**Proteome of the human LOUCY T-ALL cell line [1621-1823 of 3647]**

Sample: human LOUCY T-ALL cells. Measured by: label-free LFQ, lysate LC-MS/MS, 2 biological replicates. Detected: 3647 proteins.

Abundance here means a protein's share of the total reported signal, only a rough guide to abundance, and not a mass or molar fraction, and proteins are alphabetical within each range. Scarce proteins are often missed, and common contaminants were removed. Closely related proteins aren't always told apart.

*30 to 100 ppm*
Gene,Protein id,Protein
AACS,Q86V21,Acetoacetyl-CoA synthetase
ABI1,Q8IZP0,Abl interactor 1
ACACA/ACACB,Q13085,Acetyl-CoA carboxylase 1
ACBD7,Q8N6N7,Acyl-CoA-binding domain-containing protein 7
ADPRS,Q9NX46,ADP-ribosylhydrolase ARH3
AFG3L2/ANK2,Q9Y4W6,Mitochondrial inner membrane m-AAA protease component AFG3L2
ANXA4,P09525,Annexin A4
AP1M1,Q9BXS5,AP-1 complex subunit mu-1
AP3B1/AP3B2,O00203,AP-3 complex subunit beta-1
AP3M1/AP3M2,Q9Y2T2,AP-3 complex subunit mu-1
APOBR,Q0VD83,Apolipoprotein B receptor
AQR,O60306,RNA helicase aquarius
ARFGAP3,Q9NP61,ADP-ribosylation factor GTPase-activating protein 3
ARGLU1,Q9NWB6,Arginine and glutamate-rich protein 1
ARHGAP15,Q53QZ3,Rho GTPase-activating protein 15
ARIH1,Q9Y4X5,E3 ubiquitin-protein ligase ARIH1
ARL1,P40616,ADP-ribosylation factor-like protein 1
ASF1A,Q9Y294,Histone chaperone ASF1A
ATP5PF,P18859,"ATP synthase peripheral stalk subunit F6, mitochondrial"
BOP1,Q14137,Ribosome biogenesis protein BOP1
BRD3/BRDT,Q15059,Bromodomain-containing protein 3
BUD31,P41223,Protein BUD31 homolog
CD5,P06127,T-cell surface glycoprotein CD5
CD81,P60033,CD81 antigen
CDC73,Q6P1J9,Parafibromin
CFAP20,Q9Y6A4,Cilia- and flagella-associated protein 20
CHAMP1,Q96JM3,Chromosome alignment-maintaining phosphoprotein 1
CIZ1,Q9ULV3,Cip1-interacting zinc finger protein
CLASP1,Q7Z460,CLIP-associating protein 1
COX6A1,P12074,"Cytochrome c oxidase subunit 6A1, mitochondrial"
CSTF2,P33240,Cleavage stimulation factor subunit 2
CSTF2T,Q9H0L4,Cleavage stimulation factor subunit 2 tau variant
CTCF/CTCFL,P49711,Transcriptional repressor CTCF
CUL2,Q13617,Cullin-2
CUL3,Q13618,Cullin-3
CUL4A,Q13619,Cullin-4A
CUTA,O60888,Protein CutA
DAD1,P61803,Dolichyl-diphosphooligosaccharide--protein glycosyltransferase subunit DAD1
DCAF1,Q9Y4B6,DDB1- and CUL4-associated factor 1
DDX47,Q9H0S4,Probable ATP-dependent RNA helicase DDX47
DDX50,Q9BQ39,ATP-dependent RNA helicase DDX50
DEF6,Q9H4E7,Differentially expressed in FDCP 6 homolog
DERA,Q9Y315,Deoxyribose-phosphate aldolase
DHFR/DHFR2,P00374,Dihydrofolate reductase
DHX30,Q7L2E3,ATP-dependent RNA helicase DHX30
DNAJC2,Q99543,DnaJ homolog subfamily C member 2
DR1,Q01658,Protein Dr1
DUS3L,Q96G46,tRNA-dihydrouridine(47) synthase [NAD(P)(+)]-like
EBP,Q15125,"3-beta-hydroxysteroid-Delta(8),Delta(7)-isomerase"
ECI2,O75521,Enoyl-CoA delta isomerase 2
EIF2B3,Q9NR50,Translation initiation factor eIF2B subunit gamma
EML4,Q9HC35,Echinoderm microtubule-associated protein-like 4
EXOSC10,Q01780,Exosome complex component 10
FADS2,O95864,Acyl-CoA 6-desaturase
FAF1,Q9UNN5,FAS-associated factor 1
FAR1,Q8WVX9,Fatty acyl-CoA reductase 1
FHL2,Q14192,Four and a half LIM domains protein 2
FLOT1,O75955,Flotillin-1
FNBP1,Q96RU3,Formin-binding protein 1
FTO,Q9C0B1,Alpha-ketoglutarate-dependent dioxygenase FTO
GALNT2,Q10471,Polypeptide N-acetylgalactosaminyltransferase 2
GAPVD1,Q14C86,GTPase-activating protein and VPS9 domain-containing protein 1
GCLM,P48507,Glutamate--cysteine ligase regulatory subunit
GFM1,Q96RP9,"Elongation factor G, mitochondrial"
GGH,Q92820,Gamma-glutamyl hydrolase
GLYR1,Q49A26,Cytokine-like nuclear factor N-PAC
GTF2B,Q00403,Transcription initiation factor IIB
GTF3C4,Q9UKN8,General transcription factor 3C polypeptide 4
GTF3C5,Q9Y5Q8,General transcription factor 3C polypeptide 5
HELLS,Q9NRZ9,Lymphoid-specific helicase
HM13,Q8TCT9,Signal peptide peptidase
IGF2R,P11717,Cation-independent mannose-6-phosphate receptor
INTS3,Q68E01,Integrator complex subunit 3
IPO4,Q8TEX9,Importin-4
ISOC2,Q96AB3,Isochorismatase domain-containing protein 2
KDM3B,Q7LBC6,Lysine-specific demethylase 3B
KIF22,Q14807,Kinesin-like protein KIF22
KIF4A/KIF4B/KIF6,O95239,Chromosome-associated kinesin KIF4A
KYAT3,Q6YP21,Kynurenine--oxoglutarate transaminase 3
LEO1,Q8WVC0,RNA polymerase-associated protein LEO1
LETM1,O95202,Mitochondrial proton/calcium exchanger protein
LIG3,P49916,DNA ligase 3
LIMA1,Q9UHB6,LIM domain and actin-binding protein 1
LPXN,O60711,Leupaxin
LSM12,Q3MHD2,Protein LSM12
LSS,P48449,Lanosterol synthase
LYPLA2,O95372,Acyl-protein thioesterase 2
LZIC,Q8WZA0,Protein LZIC
MAN2B1,O00754,Lysosomal alpha-mannosidase
MAP2K6,P52564,Dual specificity mitogen-activated protein kinase kinase 6
MAP4K4,O95819,Mitogen-activated protein kinase kinase kinase kinase 4
MAPKAPK2,P49137,MAP kinase-activated protein kinase 2
MDC1,Q14676,Mediator of DNA damage checkpoint protein 1
MEMO1,Q9Y316,Protein MEMO1
MFGE8,Q08431,Lactadherin
MMS19,Q96T76,MMS19 nucleotide excision repair protein homolog
MYCBP,Q99417,c-Myc-binding protein
MYEF2,Q9P2K5,Myelin expression factor 2
NCK1,P16333,SH2/SH3 adapter protein NCK1
NCKAP1L,P55160,Nck-associated protein 1-like
NCLN,Q969V3,BOS complex subunit NCLN
NDRG1,Q92597,Protein NDRG1
NDRG3,Q9UGV2,Protein NDRG3
NDUFB10,O96000,NADH dehydrogenase [ubiquinone] 1 beta subcomplex subunit 10
NDUFS3,O75489,"NADH dehydrogenase [ubiquinone] iron-sulfur protein 3, mitochondrial"
NEK9/MACROH2A2,Q8TD19,Serine/threonine-protein kinase Nek9
NIT2,Q9NQR4,Omega-amidase NIT2
NSDHL,Q15738,"Sterol-4-alpha-carboxylate 3-dehydrogenase, decarboxylating"
NUDT3,O95989,Diphosphoinositol polyphosphate phosphohydrolase 1
NUP107,P57740,Nuclear pore complex protein Nup107
NUP35,Q8NFH5,Nucleoporin NUP35
OCIAD2,Q56VL3,OCIA domain-containing protein 2
OGFR,Q9NZT2,Opioid growth factor receptor
OSGEP,Q9NPF4,tRNA N6-adenosine threonylcarbamoyltransferase
PAPOLA/PAPOLB,P51003,Poly(A) polymerase alpha
PBDC1,Q9BVG4,Protein PBDC1
PDCL3,Q9H2J4,Phosducin-like protein 3
PES1,O00541,Pescadillo homolog
PFDN4,Q9NQP4,Prefoldin subunit 4
PFDN6,O15212,Prefoldin subunit 6
PIK3AP1,Q6ZUJ8,Phosphoinositide 3-kinase adapter protein 1
PIP4K2A,P48426,Phosphatidylinositol 5-phosphate 4-kinase type-2 alpha
PITRM1,Q5JRX3,"Presequence protease, mitochondrial"
PKN1,Q16512,Serine/threonine-protein kinase N1
PMPCA,Q10713,Mitochondrial-processing peptidase subunit alpha
PMPCB,O75439,Mitochondrial-processing peptidase subunit beta
POGZ,Q7Z3K3,Pogo transposable element with ZNF domain
POMP,Q9Y244,Proteasome maturation protein
PPIG,Q13427,Peptidyl-prolyl cis-trans isomerase G
PPP2R1B,P30154,Serine/threonine-protein phosphatase 2A 65 kDa regulatory subunit A beta isoform
PPP2R5D,Q14738,Serine/threonine-protein phosphatase 2A 56 kDa regulatory subunit delta isoform
PPP6R3,Q5H9R7,Serine/threonine-protein phosphatase 6 regulatory subunit 3
PRKCB,P05771,Protein kinase C beta type
PRKCQ,Q04759,Protein kinase C theta type
PRPF38A,Q8NAV1,Pre-mRNA-splicing factor 38A
PURA,Q00577,Transcriptional activator protein Pur-alpha
RAB18,Q9NP72,Ras-related protein Rab-18
RAB3GAP1,Q15042,Rab3 GTPase-activating protein catalytic subunit
RAB3GAP2,Q9H2M9,Rab3 GTPase-activating protein non-catalytic subunit
RANBP9,Q96S59,Ran-binding protein 9
RBM15,Q96T37,RNA-binding protein 15
RBM22,Q9NW64,Pre-mRNA-splicing factor RBM22
RBX1,P62877,E3 ubiquitin-protein ligase RBX1
RCSD1,Q6JBY9,CapZ-interacting protein
RDH11,Q8TC12,Retinol dehydrogenase 11
RIC8A,Q9NPQ8,Chaperone Ric-8A
RNF114,Q9Y508,E3 ubiquitin-protein ligase RNF114
RNF2,Q99496,E3 ubiquitin-protein ligase RING2
RNF40,O75150,E3 ubiquitin-protein ligase BRE1B
RO60,P10155,RNA-binding protein RO60
RPRD2,Q5VT52,Regulation of nuclear pre-mRNA domain-containing protein 2
SAFB2,Q14151,Scaffold attachment factor B2
SAP18,O00422,Histone deacetylase complex subunit SAP18
SCAF4,O95104,SR-related and CTD-associated factor 4
SEC16A,O15027,Protein transport protein Sec16A
SEC23A,Q15436,Protein transport protein Sec23A
SEC23IP,Q9Y6Y8,SEC23-interacting protein
SH3GLB1,Q9Y371,Endophilin-B1
SIN3A,Q96ST3,Paired amphipathic helix protein Sin3a
SIT1,Q9Y3P8,Signaling threshold-regulating transmembrane adapter 1
SKIC3,Q6PGP7,Superkiller complex protein 3
SLC25A24,Q6NUK1,Mitochondrial adenyl nucleotide antiporter SLC25A24
SNCA,P37840,Alpha-synuclein
SNX5,Q9Y5X3,Sorting nexin-5
SPCS2,Q15005,Signal peptidase complex subunit 2
SRSF10/SRSF12,O75494,Serine/arginine-rich splicing factor 10
STAU2,Q9NUL3,Double-stranded RNA-binding protein Staufen homolog 2
SUGP2,Q8IX01,SURP and G-patch domain-containing protein 2
SYPL1,Q16563,Synaptophysin-like protein 1
TAPBP,O15533,Tapasin
TBC1D15,Q8TC07,TBC1 domain family member 15
THOC1,Q96FV9,THO complex subunit 1
THOC2,Q8NI27,THO complex subunit 2
THOC6,Q86W42,THO complex subunit 6
THUMPD1,Q9NXG2,THUMP domain-containing protein 1
TIA1,P31483,Cytotoxic granule associated RNA binding protein TIA1
TIMM13,Q9Y5L4,Mitochondrial import inner membrane translocase subunit Tim13
TIMM44,O43615,Mitochondrial import inner membrane translocase subunit TIM44
TIMM50,Q3ZCQ8,Mitochondrial import inner membrane translocase subunit TIM50
TJP2,Q9UDY2,Tight junction protein 2
TK1,P04183,"Thymidine kinase, cytosolic"
TM9SF3,Q9HD45,Transmembrane 9 superfamily member 3
TM9SF4,Q92544,Transmembrane 9 superfamily member 4
TMED4,Q7Z7H5,Transmembrane emp24 domain-containing protein 4
TMEM263,Q8WUH6,Transmembrane protein 263
TOMM34,Q15785,Mitochondrial import receptor subunit TOM34
TPD52L2,O43399,Tumor protein D54
TPX2,Q9ULW0,Targeting protein for Xklp2
TRIM24,O15164,Transcription intermediary factor 1-alpha
TRIP13,Q15645,Pachytene checkpoint protein 2 homolog
TRNT1,Q96Q11,"CCA tRNA nucleotidyltransferase 1, mitochondrial"
TSFM,P43897,"Elongation factor Ts, mitochondrial"
UBAP2,Q5T6F2,Ubiquitin-associated protein 2
USP7,Q93009,Ubiquitin carboxyl-terminal hydrolase 7
VAMP8,Q9BV40,Vesicle-associated membrane protein 8
VPS16,Q9H269,Vacuolar protein sorting-associated protein 16 homolog
VPS36,Q86VN1,Vacuolar protein-sorting-associated protein 36
WNK1/WNK4,Q9H4A3,Serine/threonine-protein kinase WNK1
ZC3H15,Q8WU90,Zinc finger CCCH domain-containing protein 15
ZC3H4,Q9UPT8,Zinc finger CCCH domain-containing protein 4
ZMPSTE24,O75844,CAAX prenyl protease 1 homolog
ZMYM2,Q9UBW7,Zinc finger MYM-type protein 2
ZMYM3,Q14202,Zinc finger MYM-type protein 3